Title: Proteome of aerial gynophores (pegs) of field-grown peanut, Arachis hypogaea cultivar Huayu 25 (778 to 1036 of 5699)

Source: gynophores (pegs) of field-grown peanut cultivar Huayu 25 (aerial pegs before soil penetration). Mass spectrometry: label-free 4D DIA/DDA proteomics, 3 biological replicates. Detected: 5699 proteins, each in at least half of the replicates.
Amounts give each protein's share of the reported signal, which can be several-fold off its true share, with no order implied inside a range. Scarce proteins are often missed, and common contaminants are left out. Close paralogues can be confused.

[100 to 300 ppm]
gene name	description
Ahy_A01g000988	3-hydroxyacyl-CoA dehydrogenase
Ahy_A01g001061	GTP-binding protein SAR1A-like(predicted)
Ahy_A01g003465	Protein kinase domain-containing protein
Ahy_A01g003889	Chitinase
Ahy_A01g004229	eIF2B_5 domain-containing protein
Ahy_A01g004653	oxygen-evolving enhancer protein 1, chloroplastic(predicted)
Ahy_A02g004975	Ribosomal_S7 domain-containing protein
Ahy_A02g005455	protein SIEVE ELEMENT OCCLUSION B(predicted)
Ahy_A02g005534	Gln-synt_C domain-containing protein
Ahy_A02g005624	Alpha-carbonic anhydrase domain-containing protein
Ahy_A02g005656	UBC core domain-containing protein
Ahy_A02g005746	Sucrose-phosphate phosphatase
Ahy_A02g007109	Aldo_ket_red domain-containing protein
Ahy_A02g009225	40S ribosomal protein SA
Ahy_A02g009395	Malic enzyme
Ahy_A02g009446	Carbonyl reductase(predicted)
Ahy_A02g010012	Malic enzyme
Ahy_A03g010258	Transmembrane protein 214-A(predicted)
Ahy_A03g010398	Aspartate carbamoyltransferase
Ahy_A03g010485	LRRNT_2 domain-containing protein
Ahy_A03g011220	Serine hydroxymethyltransferase
Ahy_A03g011357	Glycosyltransferase
Ahy_A03g011634	Tyrosinase_Cu-bd domain-containing protein(predicted)
Ahy_A03g011677	Shikimate_dh_N domain-containing protein(predicted)
Ahy_A03g012114	Pectinesterase
Ahy_A03g012171	AIR synthase
Ahy_A03g012685	Pyr_redox_2 domain-containing protein
Ahy_A03g013288	Importin N-terminal domain-containing protein
Ahy_A03g013508	Photosystem I assembly protein Ycf4
Ahy_A03g014445	Glyoxalase I
Ahy_A03g016013	Carboxypeptidase
Ahy_A03g016283	ATP-dependent Clp protease proteolytic subunit
Ahy_A03g016818	rRNA 2'-O-methyltransferase fibrillarin 2(predicted)
Ahy_A03g016878	Aquaporin PIP2-7(predicted)
Ahy_A03g017009	11-oxo-beta-amyrin 30-oxidase-like(predicted)
Ahy_A04g017086	PKS_ER domain-containing protein
Ahy_A04g017532	RRM domain-containing protein
Ahy_A04g017556	Small subunit ribosomal protein S19e(predicted)
Ahy_A04g017565	Clp R domain-containing protein
Ahy_A04g017724	ATP synthase subunit alpha, mitochondrial
Ahy_A04g018072	Alpha-1,4-glucan-protein synthase
Ahy_A04g018753	EGF_CA domain-containing protein
Ahy_A04g019426	Serine hydroxymethyltransferase
Ahy_A04g020111	WD_REPEATS_REGION domain-containing protein
Ahy_A04g020442	HP domain-containing protein
Ahy_A04g020807	ABC transporter C family member 4(predicted)
Ahy_A04g021196	Peroxisomal membrane protein PMP22(predicted)
Ahy_A04g021409	Multiple organellar RNA editing factor 1, mitochondrial(predicted)
Ahy_A05g021729	Mannan endo-1,4-beta-mannosidase
Ahy_A05g021753	Chlorophyll a-b binding protein, chloroplastic
Ahy_A05g021885	Pyruvate kinase
Ahy_A05g021924	60S ribosomal protein L34(predicted)
Ahy_A05g022368	NADH-ubiquinone reductase complex 1 MLRQ subunit(predicted)
Ahy_A05g022379	Aldedh domain-containing protein
Ahy_A05g022541	Proteasome subunit beta
Ahy_A05g023014	40S ribosomal protein S7
Ahy_A05g023038	NADH dehydrogenase [ubiquinone] 1 beta subcomplex subunit 10-B(predicted)
Ahy_A05g024206	UDP-glucose 6-dehydrogenase
Ahy_A05g025162	60S acidic ribosomal protein P2-2-like(predicted)
Ahy_A05g025185	Aminotran_1_2 domain-containing protein
Ahy_A06g026428	V-type proton ATPase subunit F
Ahy_A06g026658	Outer envelope pore protein 16-3, chloroplastic/mitochondrial(predicted)
Ahy_A06g027117	Peptidase_S9 domain-containing protein
Ahy_A06g027203	Prolyl-tRNA synthetase
Ahy_A06g027221	Pectin acetylesterase(predicted)
Ahy_A06g027291	Protein transport protein Sec24-like isoform D(predicted)
Ahy_A06g027294	Lipase_GDSL domain-containing protein
Ahy_A06g027643	mitochondrial adenine nucleotide transporter ADNT1(predicted)
Ahy_A06g028204	Cytochrome b-c1 complex subunit(predicted)
Ahy_A06g029474	Alpha-mannosidase
Ahy_A06g029677	Polysacc_synt_4 domain-containing protein
Ahy_A06g030365	Cytochrome b-c1 complex subunit 7
Ahy_A06g030758	MFS domain-containing protein
Ahy_A06g030759	J domain-containing protein
Ahy_A07g031245	GrpE protein homolog
Ahy_A07g031246	Phosphatidate cytidylyltransferase
Ahy_A07g031689	Lipase_GDSL domain-containing protein
Ahy_A07g032236	Cytochrome P450 72A15 isoform A(predicted)
Ahy_A07g032240	Mitochondrial protein YMF19
Ahy_A07g033371	NADPH--cytochrome P450 reductase(predicted)
Ahy_A07g033416	protein CutA 1, chloroplastic isoform X2(predicted)
Ahy_A07g033729	Aldehyde dehydrogenase
Ahy_A07g034371	Allene oxide synthase 1, chloroplastic(predicted)
Ahy_A07g034733	Thioredoxin-like_fold domain-containing protein
Ahy_A07g037253	Phosphoenolpyruvate carboxylase
Ahy_A07g037335	Protein disulfide isomerase L-3b(predicted)
Ahy_A08g037959	molybdate-anion transporter(predicted)
Ahy_A08g038139	Phytocyanin domain-containing protein
Ahy_A08g038286	Aminotran_1_2 domain-containing protein
Ahy_A08g038300	Ubiquitin-fold modifier 1
Ahy_A08g038550	argininosuccinate lyase, chloroplastic(predicted)
Ahy_A08g038662	Xylulose kinase
Ahy_A08g038914	Adenine phosphoribosyltransferase
Ahy_A08g039035	60S ribosomal protein L38-like protein (Fragment)(predicted)
Ahy_A08g039039	Electron transfer flavoprotein-ubiquinone oxidoreductase
Ahy_A08g039284	Elongation factor 1-alpha
Ahy_A08g039427	Glyco_trans_2-like domain-containing protein
Ahy_A08g040312	ABC transporter C family member 13 isoform A(predicted)
Ahy_A08g040543	Taxadien-5-alpha-ol O-acetyltransferase(predicted)
Ahy_A08g040688	DIOX_N domain-containing protein
Ahy_A08g040698	Beta-glucosidase(predicted)
Ahy_A08g041069	Ribonuclease
Ahy_A09g041385	Peptidyl-prolyl cis-trans isomerase
Ahy_A09g041484	Phosphoglucomutase/phosphomannomutase family protein(predicted)
Ahy_A09g041490	Chorismate synthase
Ahy_A09g041695	Peptidylprolyl isomerase
Ahy_A09g042344	Lipoxygenase
Ahy_A09g042475	Longin domain-containing protein
Ahy_A09g042485	Tubulin beta chain
Ahy_A09g045063	Glutamyl-tRNA synthetase
Ahy_A09g045240	Cytochrome c oxidase subunit 5C
Ahy_A09g045256	UDPGT domain-containing protein
Ahy_A09g045562	AMP-binding domain-containing protein
Ahy_A09g046408	Alpha-MPP
Ahy_A10g047055	RING-type domain-containing protein
Ahy_A10g047550	UDP-glucose 6-dehydrogenase
Ahy_A10g047734	PHB domain-containing protein
Ahy_A10g048141	Eukaryotic translation initiation factor 3 subunit L
Ahy_A10g048965	Ribosomal_60s domain-containing protein(predicted)
Ahy_A10g050041	Alpha-soluble NSF attachment protein(predicted)
Ahy_A10g050534	50S ribosomal protein L12, chloroplastic-like(predicted)
Ahy_A10g050830	protein EXORDIUM-like 2(predicted)
Ahy_A10g050833	Phospho-2-dehydro-3-deoxyheptonate aldolase
Ahy_A10g051055	Clathrin light chain
Ahy_A10g051188	14_3_3 domain-containing protein
Ahy_A10g051313	ABC transporter C family member 2(predicted)
Ahy_B01g051516	SKP1-like protein
Ahy_B01g051988	DNA damage-inducible protein 1(predicted)
Ahy_B01g052559	V-type proton ATPase subunit H
Ahy_B01g053858	TPR_REGION domain-containing protein
Ahy_B01g053859	Elongation factor G, chloroplastic
Ahy_B01g054937	Nucleobase-ascorbate transporter 6(predicted)
Ahy_B01g054973	Hydrolase_4 domain-containing protein
Ahy_B01g055178	UPF0133 protein(predicted)
Ahy_B01g056834	Fucosyltransferase
Ahy_B01g056864	Geranylgeranyl reductase
Ahy_B01g057125	S10_plectin domain-containing protein
Ahy_B01g057143	Aldedh domain-containing protein
Ahy_B02g057799	Acetohydroxy-acid reductoisomerase
Ahy_B02g059353	Protein kinase domain-containing protein
Ahy_B02g059790	Aldo_ket_red domain-containing protein
Ahy_B02g060027	HP domain-containing protein
Ahy_B02g060769	Serine carboxypeptidase-like 19 isoform A(predicted)
Ahy_B02g060932	Uricase
Ahy_B03g061710	14_3_3 domain-containing protein
Ahy_B03g061775	Selenium-binding protein 2(predicted)
Ahy_B03g062042	3'(2'),5'-bisphosphate nucleotidase
Ahy_B03g062357	Transmembrane 9 superfamily member
Ahy_B03g062365	Acetohydroxy-acid synthase small subunit
Ahy_B03g062491	PHB domain-containing protein
Ahy_B03g062506	Nodulin-related protein 1(predicted)
Ahy_B03g062718	Bet_v_1 domain-containing protein
Ahy_B03g062966	NADH dehydrogenase [ubiquinone] iron-sulfur protein 1, mitochondrial isoform A(predicted)
Ahy_B03g062985	Glutathione S-transferase DHAR3, chloroplastic isoform A(predicted)
Ahy_B03g063103	Cysteine synthase
Ahy_B03g063277	Tyrosinase_Cu-bd domain-containing protein
Ahy_B03g063470	Alanine--glyoxylate aminotransferase 2-like 1, mitochondrial isoform A(predicted)
Ahy_B03g064103	Glutamate--cysteine ligase
Ahy_B03g064170	Puromycin-sensitive aminopeptidase isoform A(predicted)
Ahy_B03g064283	Reticulon-like protein
Ahy_B03g064978	60S ribosomal protein L32-1-like(predicted)
Ahy_B03g065739	Glutaredoxin domain-containing protein
Ahy_B03g066122	mitochondrial-processing peptidase subunit alpha-like(predicted)
Ahy_B03g066808	Phosphomannomutase
Ahy_B03g067198	Str_synth domain-containing protein
Ahy_B03g067213	ML domain-containing protein
Ahy_B03g067317	PKS_ER domain-containing protein
Ahy_B03g067565	PKS_ER domain-containing protein
Ahy_B03g067950	Subtilisin-like protease SBT1.6(predicted)
Ahy_B03g068055	Coatomer subunit alpha
Ahy_B03g068215	Calreticulin
Ahy_B03g068376	Oxysterol-binding protein 8(predicted)
Ahy_B04g068888	Sucrose synthase
Ahy_B04g069410	Glutaredoxin-dependent peroxiredoxin
Ahy_B04g069555	Cystatin domain-containing protein
Ahy_B04g069650	Enhancer of mRNA-decapping protein 4 isoform A(predicted)
Ahy_B04g070028	NADH dehydrogenase [ubiquinone] 1 alpha subcomplex subunit 12
Ahy_B04g070785	Succinate dehydrogenase subunit 6
Ahy_B05g073940	Putative acetyltransferase At3g50280 family(predicted)
Ahy_B05g074162	Phosphopyruvate hydratase
Ahy_B05g074386	Dolichyl-diphosphooligosaccharide--protein glycotransferase
Ahy_B05g074893	Aldedh domain-containing protein
Ahy_B05g074976	Peptidase A1 domain-containing protein
Ahy_B05g075332	C2 domain-containing protein
Ahy_B05g079179	Peptidyl-prolyl cis-trans isomerase
Ahy_B05g079495	Synechocystis YCF37-like protein(predicted)
Ahy_B05g079566	Heterogeneous nuclear ribonucleoprotein 1 isoform A(predicted)
Ahy_B06g079784	1,4-alpha-D-glucan glucanohydrolase
Ahy_B06g079825	Phosphotransferase
Ahy_B06g079995	Phenazine biosynthesis PhzF protein(predicted)
Ahy_B06g080173	Ribosomal_S10 domain-containing protein
Ahy_B06g081183	ER membrane protein complex subunit 2
Ahy_B06g081197	Ribose-5-phosphate isomerase
Ahy_B06g083547	Complex1_30kDa domain-containing protein
Ahy_B06g083711	Non-reducing end alpha-L-arabinofuranosidase
Ahy_B06g084387	Xyloglucan endotransglucosylase/hydrolase
Ahy_B07g086242	Phage capsid scaffolding protein (GPO) serine peptidase(predicted)
Ahy_B07g087421	Arginyl-tRNA synthetase
Ahy_B07g087646	PfkB domain-containing protein
Ahy_B07g087748	ATPase_AAA_core domain-containing protein
Ahy_B07g088062	Mannosyl-glycoprotein endo-beta-N-acetylglucosaminidase
Ahy_B07g088131	Bet_v_1 domain-containing protein(predicted)
Ahy_B07g088299	ML domain-containing protein
Ahy_B07g088346	Beta-glucosidase BoGH3B isoform A(predicted)
Ahy_B07g088591	Citrate synthase
Ahy_B07g088843	MPN domain-containing protein
Ahy_B07g088939	Glycosyltransferase
Ahy_B08g089231	Ultraviolet-B receptor UVR8 isoform A(predicted)
Ahy_B08g089320	DUF2012 domain-containing protein
Ahy_B08g089710	Thioredoxin domain-containing protein
Ahy_B08g089915	Abhydrolase_3 domain-containing protein
Ahy_B08g090253	Bet_v_1 domain-containing protein
Ahy_B08g091217	LRRNT_2 domain-containing protein
Ahy_B08g091686	Glutathione S-transferase(predicted)
Ahy_B08g092587	Probable bifunctional methylthioribulose-1-phosphate dehydratase/enolase-phosphatase E1
Ahy_B08g094080	Aquaporin PIP2-7 isoform A(predicted)
Ahy_B08g094124	Carbamoyl-phosphate synthase (glutamine-hydrolyzing)
Ahy_B08g094174	RRM domain-containing protein
Ahy_B08g094224	Omp85 domain-containing protein
Ahy_B08g094410	Charged multivesicular body 1(predicted)
Ahy_B09g094760	Aminotran_1_2 domain-containing protein(predicted)
Ahy_B09g095435	Kunitz-type trypsin inhibitor
Ahy_B09g095472	PKS_ER domain-containing protein(predicted)
Ahy_B09g095625	60S ribosomal protein
Ahy_B09g096557	Lipoxygenase
Ahy_B09g097653	Pyruvate kinase
Ahy_B09g097930	Ureidoglycolate hydrolase
Ahy_B09g098393	Chaperonin CPN60-2
Ahy_B09g098555	Malate dehydrogenase
Ahy_B09g099147	Dihydrolipoamide acetyltransferase component of pyruvate dehydrogenase complex
Ahy_B09g099503	Leuk-A4-hydro_C domain-containing protein
Ahy_B09g099540	Chalcone-flavonone isomerase family protein
Ahy_B09g099725	Putative glycerate dehydrogenase HPR, peroxisomal(predicted)
Ahy_B09g099902	PB1 domain-containing protein
Ahy_B09g100165	Aldo_ket_red domain-containing protein
Ahy_B09g100169	Stem-specific protein
Ahy_B09g100189	Abhydrolase_3 domain-containing protein
Ahy_B10g100926	Ubiquitin thioesterase
Ahy_B10g101261	Potassium transporter
Ahy_B10g101737	very-long-chain 3-oxoacyl-CoA reductase 1(predicted)
Ahy_B10g102490	Ferritin
Ahy_B10g104423	Methyltransf_2 domain-containing protein(predicted)
Ahy_B10g104655	NAD(P)-bd_dom domain-containing protein
Ahy_B10g104911	PNP_UDP_1 domain-containing protein
Ahy_B10g104975	AB hydrolase-1 domain-containing protein
Ahy_B10g106081	Mitochondrial import receptor subunit TOM20(predicted)
Ahy_B10g106140	5-methyltetrahydropteroyltriglutamate--homocysteine S-methyltransferase
Ahy_B10g106308	Aladin(predicted)
Ahy_Scaffold1g107126	DHQ_synthase domain-containing protein
Ahy_Scaffold1g107188	Iso_dh domain-containing protein
Ahy_Scaffold1g107194	Ubiquilin-1(predicted)
Ahy_Scaffold1g107339	Methyltransferase
Ahy_Scaffold2g107625	Beta-amyrin 24-hydroxylase CYP93E4
Ahy_Scaffold8g108560	isoflavone-7-O-methyltransferase 9(predicted)
Ahy_Scaffold8g108563	Eukaryotic translation initiation factor 3 subunit H
Ahy_Scaffold9g108598	Oxidored_FMN domain-containing protein
mpbqmt-1	2-methyl-6-phytylbenzoquinone methyltranferase 1
OxOxl	Germin-like protein
PFK	ATP-dependent 6-phosphofructokinase